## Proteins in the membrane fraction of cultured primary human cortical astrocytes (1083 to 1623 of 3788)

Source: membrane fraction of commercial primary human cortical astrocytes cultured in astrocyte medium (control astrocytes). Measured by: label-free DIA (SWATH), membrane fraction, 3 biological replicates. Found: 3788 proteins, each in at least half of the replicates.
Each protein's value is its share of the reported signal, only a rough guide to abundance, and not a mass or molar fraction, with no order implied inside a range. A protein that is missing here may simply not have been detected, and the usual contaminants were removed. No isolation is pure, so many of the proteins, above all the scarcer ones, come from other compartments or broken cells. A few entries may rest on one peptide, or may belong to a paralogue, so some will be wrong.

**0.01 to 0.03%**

| symbol | description |
| --- | --- |
| AARS1 | Alanine--tRNA ligase, cytoplasmic |
| ABAT | 4-aminobutyrate aminotransferase, mitochondrial |
| ABCC1 | Multidrug resistance-associated protein 1 |
| ABCF2 | ATP-binding cassette sub-family F member 2 |
| ACAD9 | Complex I assembly factor ACAD9, mitochondrial |
| ACADM | Medium-chain specific acyl-CoA dehydrogenase, mitochondrial |
| ACAT2 | Acetyl-CoA acetyltransferase, cytosolic |
| ACP1 | Low molecular weight phosphotyrosine protein phosphatase |
| ACSL1 | Long-chain-fatty-acid--CoA ligase 1 |
| ADAM9 | Disintegrin and metalloproteinase domain-containing protein 9 |
| ADPGK | ADP-dependent glucokinase |
| AGPS | Alkyldihydroxyacetonephosphate synthase, peroxisomal |
| AIG1 | Androgen-induced gene 1 protein |
| AIMP1 | Aminoacyl tRNA synthase complex-interacting multifunctional protein 1 |
| AIMP2 | Aminoacyl tRNA synthase complex-interacting multifunctional protein 2 |
| ALDH4A1 | Delta-1-pyrroline-5-carboxylate dehydrogenase, mitochondrial |
| ALG2 | Alpha-1,3/1,6-mannosyltransferase ALG2 |
| ANXA3 | Annexin A3 |
| AP1G1 | AP-1 complex subunit gamma-1 |
| AP1M1 | AP-1 complex subunit mu-1 |
| AP2A2 | AP-2 complex subunit alpha-2 |
| APRT | Adenine phosphoribosyltransferase |
| ARF5 | ADP-ribosylation factor 5 |
| ARHGAP1 | Rho GTPase-activating protein 1 |
| ARL1 | ADP-ribosylation factor-like protein 1 |
| ARMC1 | Armadillo repeat-containing protein 1 |
| ASAH1 | Acid ceramidase |
| ASCC3 | Activating signal cointegrator 1 complex subunit 3 |
| ATAD1 | Outer mitochondrial transmembrane helix translocase |
| ATIC | Bifunctional purine biosynthesis protein ATIC |
| ATP1B1 | Sodium/potassium-transporting ATPase subunit beta-1 |
| ATP2B1 | Plasma membrane calcium-transporting ATPase 1 |
| ATP2C1 | Calcium-transporting ATPase type 2C member 1 |
| ATP6AP1 | V-type proton ATPase subunit S1 |
| ATP6V0A1 | V-type proton ATPase 116 kDa subunit a 1 |
| ATP6V0D1 | V-type proton ATPase subunit d 1 |
| ATP6V1B2 | V-type proton ATPase subunit B, brain isoform |
| BAX | Apoptosis regulator BAX |
| BPNT2 | Golgi-resident adenosine 3',5'-bisphosphate 3'-phosphatase |
| BST1 | ADP-ribosyl cyclase/cyclic ADP-ribose hydrolase 2 |
| BUB3 | Mitotic checkpoint protein BUB3 |
| C3 | Complement C3 |
| CAD | Multifunctional protein CAD |
| CADM1 | Cell adhesion molecule 1 |
| CAPG | Macrophage-capping protein |
| CARM1 | Histone-arginine methyltransferase CARM1 |
| CCDC47 | PAT complex subunit CCDC47 |
| CD274 | Programmed cell death 1 ligand 1 |
| CD82 | CD82 antigen |
| CDC42BPB | Serine/threonine-protein kinase MRCK beta |
| CDH11 | Cadherin-11 |
| CDIPT | CDP-diacylglycerol--inositol 3-phosphatidyltransferase |
| CELF1 | CUGBP Elav-like family member 1 |
| CHCHD2 | Coiled-coil-helix-coiled-coil-helix domain-containing protein 2 |
| CHMP1A | Charged multivesicular body protein 1a |
| CHMP2A | Charged multivesicular body protein 2a |
| CIRBP | Cold-inducible RNA-binding protein |
| CKAP5 | Cytoskeleton-associated protein 5 |
| CLINT1 | Clathrin interactor 1 |
| CLPTM1 | Putative lipid scramblase CLPTM1 |
| CLUH | Clustered mitochondria protein homolog |
| CMTM3 | CKLF-like MARVEL transmembrane domain-containing protein 3 |
| CNDP2 | Cytosolic non-specific dipeptidase |
| CNPY2 | Protein canopy homolog 2 |
| COL12A1 | Collagen alpha-1(XII) chain |
| COL5A2 | Collagen alpha-2(V) chain |
| COLEC12 | Collectin-12 |
| COPB2 | Coatomer subunit beta' |
| CORO1B | Coronin-1B |
| COX5B | Cytochrome c oxidase subunit 5B, mitochondrial |
| COX7A2L | Cytochrome c oxidase subunit 7A2-like, mitochondrial |
| CPD | Carboxypeptidase D |
| CPOX | Oxygen-dependent coproporphyrinogen-III oxidase, mitochondrial |
| CRKL | Crk-like protein |
| CRTAP | Cartilage-associated protein |
| CSDE1 | Cold shock domain-containing protein E1 |
| CSNK1A1 | Casein kinase I isoform alpha |
| CSTB | Cystatin-B |
| CTSZ | Cathepsin Z |
| CTTN | Src substrate cortactin |
| CYB5R1 | NADH-cytochrome b5 reductase 1 |
| DAP3 | Small ribosomal subunit protein mS29 |
| DARS2 | Aspartate--tRNA ligase, mitochondrial |
| DBT | Lipoamide acyltransferase component of branched-chain alpha-keto acid dehydrogenase complex, mitochondrial |
| DCTN2 | Dynactin subunit 2 |
| DCXR | L-xylulose reductase |
| DDAH1 | N(G),N(G)-dimethylarginine dimethylaminohydrolase 1 |
| DDAH2 | Putative hydrolase DDAH2 |
| DDB1 | DNA damage-binding protein 1 |
| DDX18 | ATP-dependent RNA helicase DDX18 |
| DECR2 | Peroxisomal 2,4-dienoyl-CoA reductase [(3E)-enoyl-CoA-producing] |
| DENR | Density-regulated protein |
| DERL1 | Derlin-1 |
| DHCR24 | Delta(24)-sterol reductase |
| DLG1 | Disks large homolog 1 |
| DNAJA1 | DnaJ homolog subfamily A member 1 |
| DNAJA3 | DnaJ homolog subfamily A member 3, mitochondrial |
| DNAJB11 | DnaJ homolog subfamily B member 11 |
| DNAJB4 | DnaJ homolog subfamily B member 4 |
| DNAJC11 | DnaJ homolog subfamily C member 11 |
| DNAJC3 | DnaJ homolog subfamily C member 3 |
| DNM2 | Dynamin-2 |
| DRG1 | Developmentally-regulated GTP-binding protein 1 |
| DYNC1LI1 | Cytoplasmic dynein 1 light intermediate chain 1 |
| ECHDC1 | Ethylmalonyl-CoA decarboxylase |
| EDIL3 | EGF-like repeat and discoidin I-like domain-containing protein 3 |
| EEA1 | Early endosome antigen 1 |
| EHD1 | EH domain-containing protein 1 |
| EIF1B/EIF1 | Eukaryotic translation initiation factor 1b |
| EIF2A | Eukaryotic translation initiation factor 2A |
| EIF3E | Eukaryotic translation initiation factor 3 subunit E |
| EIF3F | Eukaryotic translation initiation factor 3 subunit F |
| EIF3I | Eukaryotic translation initiation factor 3 subunit I |
| EIF3K | Eukaryotic translation initiation factor 3 subunit K |
| EIF3L | Eukaryotic translation initiation factor 3 subunit L |
| EIF3M | Eukaryotic translation initiation factor 3 subunit M |
| EIF4B | Eukaryotic translation initiation factor 4B |
| EIF4H | Eukaryotic translation initiation factor 4H |
| EIF5 | Eukaryotic translation initiation factor 5 |
| EIF5B | Eukaryotic translation initiation factor 5B |
| ELOC | Elongin-C |
| ELOVL5 | Very long chain fatty acid elongase 5 |
| EMC7 | Endoplasmic reticulum membrane protein complex subunit 7 |
| EMD | Emerin |
| ENAH | Protein enabled homolog |
| EPB41L2 | Band 4.1-like protein 2 |
| EPB41L3 | Band 4.1-like protein 3 |
| ERBIN | Erbin |
| ERGIC2 | Endoplasmic reticulum-Golgi intermediate compartment protein 2 |
| ERLIN1 | Erlin-1 |
| ERO1A | ERO1-like protein alpha |
| ERP44 | Endoplasmic reticulum resident protein 44 |
| ESD | S-formylglutathione hydrolase |
| ETF1 | Eukaryotic peptide chain release factor subunit 1 |
| ETHE1 | Persulfide dioxygenase ETHE1, mitochondrial |
| FAM3C | Protein FAM3C |
| FAM98A | Protein FAM98A |
| FAM98B | Protein FAM98B |
| FAT4 | Protocadherin Fat 4 |
| FIS1 | Mitochondrial fission 1 protein |
| FKBP4 | Peptidyl-prolyl cis-trans isomerase FKBP4 |
| FMNL3 | Formin-like protein 3 |
| FNDC3B | Fibronectin type III domain-containing protein 3B |
| G3BP2 | Ras GTPase-activating protein-binding protein 2 |
| GBA1 | Lysosomal acid glucosylceramidase |
| GCDH | Glutaryl-CoA dehydrogenase, mitochondrial |
| GFM1 | Elongation factor G, mitochondrial |
| GHITM | Growth hormone-inducible transmembrane protein |
| GLOD4 | Glyoxalase domain-containing protein 4 |
| GLRX3 | Glutaredoxin-3 |
| GLT8D1 | Glycosyltransferase 8 domain-containing protein 1 |
| GOLGA3 | Golgin subfamily A member 3 |
| GOLT1B | Vesicle transport protein GOT1B |
| GPAT3 | Glycerol-3-phosphate acyltransferase 3 |
| GPX4 | Phospholipid hydroperoxide glutathione peroxidase GPX4 |
| GRB2 | Growth factor receptor-bound protein 2 |
| GRHPR | Glyoxylate reductase/hydroxypyruvate reductase |
| GRSF1 | G-rich sequence factor 1 |
| GYG1 | Glycogenin-1 |
| HEATR1 | HEAT repeat-containing protein 1 |
| HIBADH | 3-hydroxyisobutyrate dehydrogenase, mitochondrial |
| HMGCL | Hydroxymethylglutaryl-CoA lyase, mitochondrial |
| HNRNPA0 | Heterogeneous nuclear ribonucleoprotein A0 |
| HNRNPUL2 | Heterogeneous nuclear ribonucleoprotein U-like protein 2 |
| HRAS | GTPase HRas |
| HSDL1 | Inactive hydroxysteroid dehydrogenase-like protein 1 |
| HSPH1 | Heat shock protein 105 kDa |
| IARS2 | Isoleucine--tRNA ligase, mitochondrial |
| IDH3G | Isocitrate dehydrogenase [NAD] subunit gamma, mitochondrial |
| IGFBP7 | Insulin-like growth factor-binding protein 7 |
| ILK | Scaffold protein ILK |
| ILVBL | 2-hydroxyacyl-CoA lyase 2 |
| IPO7 | Importin-7 |
| ITGA11 | Integrin alpha-11 |
| JAGN1 | Protein jagunal homolog 1 |
| JAM3 | Junctional adhesion molecule C |
| JUP | Junction plakoglobin |
| KDELR3 | ER lumen protein-retaining receptor 3 |
| KLC1 | Kinesin light chain 1 |
| LAMC1 | Laminin subunit gamma-1 |
| LARS1 | Leucine--tRNA ligase, cytoplasmic |
| LBR | Delta(14)-sterol reductase LBR |
| LDLR | Low-density lipoprotein receptor |
| LGALS3BP | Galectin-3-binding protein |
| LIMA1 | LIM domain and actin-binding protein 1 |
| LIMS1 | LIM and senescent cell antigen-like-containing domain protein 1 |
| LMNB2 | Lamin-B2 |
| LNPEP | Leucyl-cystinyl aminopeptidase |
| LPCAT2 | Lysophosphatidylcholine acyltransferase 2 |
| LRRC47 | Leucine-rich repeat-containing protein 47 |
| LYPLA1 | Acyl-protein thioesterase 1 |
| MAP1A | Microtubule-associated protein 1A |
| MAP3K20 | Mitogen-activated protein kinase kinase kinase 20 |
| MAPK1 | Mitogen-activated protein kinase 1 |
| MAPRE1 | Microtubule-associated protein RP/EB family member 1 |
| MATR3 | Matrin-3 |
| MBOAT7 | Membrane-bound acylglycerophosphatidylinositol O-acyltransferase MBOAT7 |
| MCCC2 | Methylcrotonoyl-CoA carboxylase beta chain, mitochondrial |
| MCTS1 | Malignant T-cell-amplified sequence 1 |
| MEST | Mesoderm-specific transcript homolog protein |
| MET | Hepatocyte growth factor receptor |
| METAP1 | Methionine aminopeptidase 1 |
| MFGE8 | Lactadherin |
| MICOS13 | MICOS complex subunit MIC13 |
| MICU2 | Calcium uptake protein 2, mitochondrial |
| MMUT | Methylmalonyl-CoA mutase, mitochondrial |
| MOV10 | Helicase MOV-10 |
| MRPL1 | Large ribosomal subunit protein uL1m |
| MRPL13 | Large ribosomal subunit protein uL13m |
| MRPL18 | Large ribosomal subunit protein uL18m |
| MRPL19 | Large ribosomal subunit protein bL19m |
| MRPL2 | Large ribosomal subunit protein uL2m |
| MRPL20 | Large ribosomal subunit protein bL20m |
| MRPL21 | Large ribosomal subunit protein bL21m |
| MRPL23 | Large ribosomal subunit protein uL23m |
| MRPL24 | Large ribosomal subunit protein uL24m |
| MRPL27 | Large ribosomal subunit protein bL27m |
| MRPL28 | Large ribosomal subunit protein bL28m |
| MRPL3 | Large ribosomal subunit protein uL3m |
| MRPL37 | Large ribosomal subunit protein mL37 |
| MRPL38 | Large ribosomal subunit protein mL38 |
| MRPL39 | Large ribosomal subunit protein mL39 |
| MRPL4 | Large ribosomal subunit protein uL4m |
| MRPL44 | Large ribosomal subunit protein mL44 |
| MRPL45 | Large ribosomal subunit protein mL45 |
| MRPL53 | Large ribosomal subunit protein mL53 |
| MRPL57 | Large ribosomal subunit protein mL63 |
| MRPS16 | Small ribosomal subunit protein bS16m |
| MRPS22 | Small ribosomal subunit protein mS22 |
| MRPS24 | Small ribosomal subunit protein uS3m |
| MRPS25 | Small ribosomal subunit protein mS25 |
| MRPS26 | Small ribosomal subunit protein mS26 |
| MRPS28 | Small ribosomal subunit protein bS1m |
| MRPS33 | Small ribosomal subunit protein mS33 |
| MRPS34 | Small ribosomal subunit protein mS34 |
| MRPS7 | Small ribosomal subunit protein uS7m |
| MT-ND1 | NADH-ubiquinone oxidoreductase chain 1 |
| MXRA8 | Matrix remodeling-associated protein 8 |
| MYLK | Myosin light chain kinase, smooth muscle |
| NAGK | N-acetyl-D-glucosamine kinase |
| NAPA | Alpha-soluble NSF attachment protein |
| NASP | Nuclear autoantigenic sperm protein |
| NAXE | NAD(P)H-hydrate epimerase |
| NCAPG | Condensin complex subunit 3 |
| NDUFA2 | NADH dehydrogenase [ubiquinone] 1 alpha subcomplex subunit 2 |
| NDUFAF2 | NADH dehydrogenase [ubiquinone] 1 alpha subcomplex assembly factor 2 |
| NDUFB10 | NADH dehydrogenase [ubiquinone] 1 beta subcomplex subunit 10 |
| NDUFB9 | NADH dehydrogenase [ubiquinone] 1 beta subcomplex subunit 9 |
| NDUFS4 | NADH dehydrogenase [ubiquinone] iron-sulfur protein 4, mitochondrial |
| NDUFS5 | NADH dehydrogenase [ubiquinone] iron-sulfur protein 5 |
| NDUFS6 | NADH dehydrogenase [ubiquinone] iron-sulfur protein 6, mitochondrial |
| NDUFS8 | NADH dehydrogenase [ubiquinone] iron-sulfur protein 8, mitochondrial |
| NLN | Neurolysin, mitochondrial |
| NME4 | Nucleoside diphosphate kinase, mitochondrial |
| NNMT | Nicotinamide N-methyltransferase |
| NRP2 | Neuropilin-2 |
| NSFL1C | NSFL1 cofactor p47 |
| NSUN4 | 5-cytosine rRNA methyltransferase NSUN4 |
| NUDC | Nuclear migration protein nudC |
| NUDT21 | Cleavage and polyadenylation specificity factor subunit 5 |
| NUTF2 | Nuclear transport factor 2 |
| OPA1 | Dynamin-like GTPase OPA1, mitochondrial |
| OSBPL8 | Oxysterol-binding protein-related protein 8 |
| OXA1L | Mitochondrial inner membrane protein OXA1L |
| P3H1 | Prolyl 3-hydroxylase 1 |
| PABPN1/BCL2L2 | Polyadenylate-binding protein 2 |
| PACSIN2 | Protein kinase C and casein kinase substrate in neurons protein 2 |
| PACSIN3 | Protein kinase C and casein kinase substrate in neurons protein 3 |
| PAFAH1B2 | Platelet-activating factor acetylhydrolase IB subunit alpha2 |
| PARVA | Alpha-parvin |
| PC | Pyruvate carboxylase, mitochondrial |
| PDCD6 | Programmed cell death protein 6 |
| PDCD6IP | Programmed cell death 6-interacting protein |
| PDGFRB | Platelet-derived growth factor receptor beta |
| PDLIM1 | PDZ and LIM domain protein 1 |
| PDLIM5 | PDZ and LIM domain protein 5 |
| PDP1 | [Pyruvate dehydrogenase [acetyl-transferring]]-phosphatase 1, mitochondrial |
| PEPD | Xaa-Pro dipeptidase |
| PGLS | 6-phosphogluconolactonase |
| PHGDH | D-3-phosphoglycerate dehydrogenase |
| PI4K2A | Phosphatidylinositol 4-kinase type 2-alpha |
| PIGS | GPI-anchor transamidase component PIGS |
| PIGT | GPI-anchor transamidase component PIGT |
| PKN2 | Serine/threonine-protein kinase N2 |
| PLA2G4A | Cytosolic phospholipase A2 |
| PLBD2 | Putative phospholipase B-like 2 |
| PLIN3 | Perilipin-3 |
| PLS3 | Plastin-3 |
| PLXNB2 | Plexin-B2 |
| PNPT1 | Polyribonucleotide nucleotidyltransferase 1, mitochondrial |
| POFUT1 | GDP-fucose protein O-fucosyltransferase 1 |
| POLDIP2 | Polymerase delta-interacting protein 2 |
| PON2 | Serum paraoxonase/arylesterase 2 |
| PPIF | Peptidyl-prolyl cis-trans isomerase F, mitochondrial |
| PPP1CB | Serine/threonine-protein phosphatase PP1-beta catalytic subunit |
| PPP2CB | Serine/threonine-protein phosphatase 2A catalytic subunit beta isoform |
| PRCP | Lysosomal Pro-X carboxypeptidase |
| PRKACB | cAMP-dependent protein kinase catalytic subunit beta |
| PROCR | Endothelial protein C receptor |
| PRPF19 | Pre-mRNA-processing factor 19 |
| PRPS1 | Ribose-phosphate pyrophosphokinase 1 |
| PSMA2 | Proteasome subunit alpha type-2 |
| PSMA5 | Proteasome subunit alpha type-5 |
| PSMB2 | Proteasome subunit beta type-2 |
| PSMB3 | Proteasome subunit beta type-3 |
| PSMB5 | Proteasome subunit beta type-5 |
| PSMB7 | Proteasome subunit beta type-7 |
| PSMC3 | 26S proteasome regulatory subunit 6A |
| PSMC4 | 26S proteasome regulatory subunit 6B |
| PSMD12 | 26S proteasome non-ATPase regulatory subunit 12 |
| PSMD13 | 26S proteasome non-ATPase regulatory subunit 13 |
| PSMD2 | 26S proteasome non-ATPase regulatory subunit 2 |
| PSMD3 | 26S proteasome non-ATPase regulatory subunit 3 |
| PSMD4 | 26S proteasome non-ATPase regulatory subunit 4 |
| PSMD7 | 26S proteasome non-ATPase regulatory subunit 7 |
| PSMD9 | 26S proteasome non-ATPase regulatory subunit 9 |
| PSME1 | Proteasome activator complex subunit 1 |
| PSME2 | Proteasome activator complex subunit 2 |
| PSME3 | Proteasome activator complex subunit 3 |
| PSPC1 | Paraspeckle component 1 |
| PTGES2 | Prostaglandin E synthase 2 |
| PTPN11 | Tyrosine-protein phosphatase non-receptor type 11 |
| PTPRG | Receptor-type tyrosine-protein phosphatase gamma |
| PTRH2 | Peptidyl-tRNA hydrolase 2, mitochondrial |
| PTTG1IP | Pituitary tumor-transforming gene 1 protein-interacting protein |
| PVR | Poliovirus receptor |
| PYGL | Glycogen phosphorylase, liver form |
| PYGM | Glycogen phosphorylase, muscle form |
| QARS1 | Glutamine--tRNA ligase |
| RAB27A | Ras-related protein Rab-27A |
| RAB9A | Ras-related protein Rab-9A |
| RAD23B | UV excision repair protein RAD23 homolog B |
| RALB | Ras-related protein Ral-B |
| RANBP1 | Ran-specific GTPase-activating protein |
| RBBP7 | Histone-binding protein RBBP7 |
| RBM14 | RNA-binding protein 14 |
| RCC1 | Regulator of chromosome condensation |
| RCC2 | Protein RCC2 |
| RCN3 | Reticulocalbin-3 |
| REXO2 | Oligoribonuclease, mitochondrial |
| RHOT2 | Mitochondrial Rho GTPase 2 |
| RNPS1 | RNA-binding protein with serine-rich domain 1 |
| RPLP2 | Large ribosomal subunit protein P2 |
| RPS27L | Ribosomal protein eS27-like |
| RRAGC | Ras-related GTP-binding protein C |
| RRAS2 | Ras-related protein R-Ras2 |
| RUVBL2 | RuvB-like 2 |
| SACM1L | Phosphatidylinositol-3-phosphatase SAC1 |
| SCFD1 | Sec1 family domain-containing protein 1 |
| SCFD2 | Sec1 family domain-containing protein 2 |
| SCO1 | Protein SCO1 homolog, mitochondrial |
| SDCBP | Syntenin-1 |
| SEC13 | Protein SEC13 homolog |
| SEC24C | Protein transport protein Sec24C |
| SEC24D | Protein transport protein Sec24D |
| SERPINB6 | Serpin B6 |
| SF3B3 | Splicing factor 3B subunit 3 |
| SH3PXD2B | SH3 and PX domain-containing protein 2B |
| SHC1 | SHC-transforming protein 1 |
| SIGMAR1 | Sigma non-opioid intracellular receptor 1 |
| SKIC3 | Superkiller complex protein 3 |
| SLC20A2 | Sodium-dependent phosphate transporter 2 |
| SLC25A10 | Mitochondrial dicarboxylate carrier |
| SLC25A20 | Mitochondrial carnitine/acylcarnitine carrier protein |
| SLC25A22 | Mitochondrial glutamate carrier 1 |
| SLC31A1 | High affinity copper uptake protein 1 |
| SLC38A2 | Sodium-coupled neutral amino acid symporter 2 |
| SLC44A1 | Choline transporter-like protein 1 |
| SLC4A7 | Sodium bicarbonate cotransporter 3 |
| SMURF2 | E3 ubiquitin-protein ligase SMURF2 |
| SNAP23 | Synaptosomal-associated protein 23 |
| SNTB2 | Beta-2-syntrophin |
| SNU13 | NHP2-like protein 1 |
| SOAT1 | Sterol O-acyltransferase 1 |
| SOD1 | Superoxide dismutase [Cu-Zn] |
| SPARC | SPARC |
| SPATS2L | SPATS2-like protein |
| SPTBN1 | Spectrin beta chain, non-erythrocytic 1 |
| SPTLC1 | Serine palmitoyltransferase 1 |
| SPTLC2 | Serine palmitoyltransferase 2 |
| SRI | Sorcin |
| SRM | Spermidine synthase |
| SRSF6 | Serine/arginine-rich splicing factor 6 |
| SRSF7 | Serine/arginine-rich splicing factor 7 |
| SSRP1 | FACT complex subunit SSRP1 |
| STAM2 | Signal transducing adapter molecule 2 |
| STARD3NL | STARD3 N-terminal-like protein |
| STMN1 | Stathmin |
| STMN2 | Stathmin-2 |
| STX12 | Syntaxin-12 |
| STX4 | Syntaxin-4 |
| STXBP1 | Syntaxin-binding protein 1 |
| STXBP3 | Syntaxin-binding protein 3 |
| SUB1 | Activated RNA polymerase II transcriptional coactivator p15 |
| SUPT16H | FACT complex subunit SPT16 |
| SYNJ2BP | Synaptojanin-2-binding protein |
| TARDBP | TAR DNA-binding protein 43 |
| TBCB | Tubulin-folding cofactor B |
| TBL2 | Transducin beta-like protein 2 |
| TCERG1 | Transcription elongation regulator 1 |
| TCIRG1 | V-type proton ATPase 116 kDa subunit a 3 |
| TFAM | Transcription factor A, mitochondrial |
| TFB1M | Dimethyladenosine transferase 1, mitochondrial |
| TFG | Protein TFG |
| THBS1 | Thrombospondin-1 |
| TIAL1 | Nucleolysin TIAR |
| TIMM44 | Mitochondrial import inner membrane translocase subunit TIM44 |
| TMED4 | Transmembrane emp24 domain-containing protein 4 |
| TMEM109 | Voltage-gated monoatomic cation channel TMEM109 |
| TMEM11 | Transmembrane protein 11, mitochondrial |
| TMEM14C | Transmembrane protein 14C |
| TMEM214 | Transmembrane protein 214 |
| TMEM35A | Novel acetylcholine receptor chaperone |
| TMEM97 | Sigma intracellular receptor 2 |
| TMPO | Lamina-associated polypeptide 2, isoform alpha |
| TNPO1 | Transportin-1 |
| TOP2B | DNA topoisomerase 2-beta |
| TRAM1 | Translocating chain-associated membrane protein 1 |
| TRIM28 | Transcription intermediary factor 1-beta |
| TSG101 | Tumor susceptibility gene 101 protein |
| TST | Thiosulfate sulfurtransferase |
| TUBGCP2 | Gamma-tubulin complex component 2 |
| TXLNA | Alpha-taxilin |
| TXNL1 | Thioredoxin-like protein 1 |
| U2AF2 | Splicing factor U2AF 65 kDa subunit |
| UBA6 | Ubiquitin-like modifier-activating enzyme 6 |
| UBAP2L | Ubiquitin-associated protein 2-like |
| UBE2M | NEDD8-conjugating enzyme Ubc12 |
| UBL5 | Ubiquitin-like protein 5 |
| UFL1 | E3 UFM1-protein ligase 1 |
| UFSP2 | Ufm1-specific protease 2 |
| UGDH | UDP-glucose 6-dehydrogenase |
| USP14 | Ubiquitin carboxyl-terminal hydrolase 14 |
| VASP | Vasodilator-stimulated phosphoprotein |
| VKORC1 | Vitamin K epoxide reductase complex subunit 1 |
| VPS13C | Intermembrane lipid transfer protein VPS13C |
| WARS1 | Tryptophan--tRNA ligase, cytoplasmic |
| WDFY1 | WD repeat and FYVE domain-containing protein 1 |
| WLS | Protein wntless homolog |
| YBX3 | Y-box-binding protein 3 |
| YKT6 | Synaptobrevin homolog YKT6 |
| ZC3H15 | Zinc finger CCCH domain-containing protein 15 |

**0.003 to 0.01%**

| gene name | protein name |
| --- | --- |
| ACACA | Acetyl-CoA carboxylase 1 |
| ACADSB | Short/branched chain specific acyl-CoA dehydrogenase, mitochondrial |
| ADAR | Double-stranded RNA-specific adenosine deaminase |
| ADK | Adenosine kinase |
| AKR7A2 | Aflatoxin B1 aldehyde reductase member 2 |
| ARCN1 | Coatomer subunit delta |
| ARPC1A | Actin-related protein 2/3 complex subunit 1A |
| ATP13A1 | Endoplasmic reticulum transmembrane helix translocase |
| B4GALT1 | Beta-1,4-galactosyltransferase 1 |
| BCKDHB | 2-oxoisovalerate dehydrogenase subunit beta, mitochondrial |
| CALM1/CALM2/CALM3 | Calmodulin-1 |
| CDK1 | Cyclin-dependent kinase 1 |
| CEMIP2 | Cell surface hyaluronidase CEMIP2 |
| CMPK1 | UMP-CMP kinase |
| CORO2B | Coronin-2B |
| COX7A2 | Cytochrome c oxidase subunit 7A2, mitochondrial |
| CTPS1 | CTP synthase 1 |
| CTSA | Lysosomal protective protein |
| DCAKD | Dephospho-CoA kinase domain-containing protein |
| DCTN1 | Dynactin subunit 1 |
| DHRS1 | Dehydrogenase/reductase SDR family member 1 |
| DNAJB1 | DnaJ homolog subfamily B member 1 |
| DNAJC5 | DnaJ homolog subfamily C member 5 |
| DUT | Deoxyuridine 5'-triphosphate nucleotidohydrolase, mitochondrial |
| ECPAS | Proteasome adapter and scaffold protein ECM29 |
| EEF1E1 | Eukaryotic translation elongation factor 1 epsilon-1 |
| EI24 | Etoposide-induced protein 2.4 homolog |
| EIF3H | Eukaryotic translation initiation factor 3 subunit H |
| ERAP1 | Endoplasmic reticulum aminopeptidase 1 |
| ERG28 | Ergosterol biosynthetic protein 28 homolog |
| FKBP8 | Peptidyl-prolyl cis-trans isomerase FKBP8 |
| GDI1 | Rab GDP dissociation inhibitor alpha |
| GET3 | ATPase GET3 |
| GPAA1 | GPI-anchor transamidase component GPAA1 |
| GSPT1 | Eukaryotic peptide chain release factor GTP-binding subunit ERF3A |
| H6PD | GDH/6PGL endoplasmic bifunctional protein |
| HACD2 | Very-long-chain (3R)-3-hydroxyacyl-CoA dehydratase 2 |
| HCCS | Holocytochrome c-type synthase |
| HSDL2 | Hydroxysteroid dehydrogenase-like protein 2 |
| KPNA2 | Importin subunit alpha-1 |
| LMAN2L | VIP36-like protein |
| MAP2K1 | Dual specificity mitogen-activated protein kinase kinase 1 |
| MAP7D1 | MAP7 domain-containing protein 1 |
| MARK2 | Serine/threonine-protein kinase MARK2 |
| MARS1 | Methionine--tRNA ligase, cytoplasmic |
| MAT2A | S-adenosylmethionine synthase isoform type-2 |
| MRPL41 | Large ribosomal subunit protein mL41 |
| MRPL47 | Large ribosomal subunit protein uL29m |
| MRPL9 | Large ribosomal subunit protein bL9m |
| MRPS18B | Small ribosomal subunit protein mS40 |
| MRPS35 | Small ribosomal subunit protein mS35 |
| MRPS9 | Small ribosomal subunit protein uS9m |
| MTHFD2 | Bifunctional methylenetetrahydrofolate dehydrogenase/cyclohydrolase, mitochondrial |
| NDUFA8 | NADH dehydrogenase [ubiquinone] 1 alpha subcomplex subunit 8 |
| NDUFB11 | NADH dehydrogenase [ubiquinone] 1 beta subcomplex subunit 11, mitochondrial |
| NEXN | Nexilin |
| NMT1 | Glycylpeptide N-tetradecanoyltransferase 1 |
| NOLC1 | Nucleolar and coiled-body phosphoprotein 1 |
| NPC2 | NPC intracellular cholesterol transporter 2 |
| NRCAM | Neuronal cell adhesion molecule |
| NRDC | Nardilysin |
| OTUB1 | Ubiquitin thioesterase OTUB1 |
| P3H3 | Prolyl 3-hydroxylase 3 |
| PDCD10 | Programmed cell death protein 10 |
| PDHX | Pyruvate dehydrogenase protein X component, mitochondrial |
| PIGU | GPI-anchor transamidase component PIGU |
| PLXNA1 | Plexin-A1 |
| PRPSAP2 | Phosphoribosyl pyrophosphate synthase-associated protein 2 |
| PSMD14 | 26S proteasome non-ATPase regulatory subunit 14 |
| PTCD3 | Small ribosomal subunit protein mS39 |
| PXDN | Peroxidasin homolog |
| RAB11A | Ras-related protein Rab-11A |
| RAP2C | Ras-related protein Rap-2c |
| RARS2 | Probable arginine--tRNA ligase, mitochondrial |
| RMDN1 | Regulator of microtubule dynamics protein 1 |
| SDHD | Succinate dehydrogenase [ubiquinone] cytochrome b small subunit, mitochondrial |
| SGPL1 | Sphingosine-1-phosphate lyase 1 |
| SH3GLB1 | Endophilin-B1 |
| SLFN5 | Schlafen family member 5 |
| SMARCA1 | SWI/SNF-related matrix-associated actin-dependent regulator of chromatin subfamily A member 1 |
| SMU1 | WD40 repeat-containing protein SMU1 |
| SNRPGP15/SNRPG | Putative small nuclear ribonucleoprotein G-like protein 15 |
| SORD | Sorbitol dehydrogenase |
| SRRT | Serrate RNA effector molecule homolog |
| SRSF1 | Serine/arginine-rich splicing factor 1 |
| STUB1 | E3 ubiquitin-protein ligase CHIP |
| SUGT1 | Protein SGT1 homolog |
| TMEM30A | Cell cycle control protein 50A |
| TMOD3 | Tropomodulin-3 |
| TMX2 | Thioredoxin-related transmembrane protein 2 |
| TOR1AIP2 | Torsin-1A-interacting protein 2 |
| U2AF1 | Splicing factor U2AF 35 kDa subunit |
| UBE2H | Ubiquitin-conjugating enzyme E2 H |
| UBE2K | Ubiquitin-conjugating enzyme E2 K |
| UBFD1 | Ubiquitin domain-containing protein UBFD1 |
| USP10 | Ubiquitin carboxyl-terminal hydrolase 10 |
| USP5 | Ubiquitin carboxyl-terminal hydrolase 5 |
| ZFPL1 | Zinc finger protein-like 1 |
| ZNF324/ZNF324B | Zinc finger protein 324A |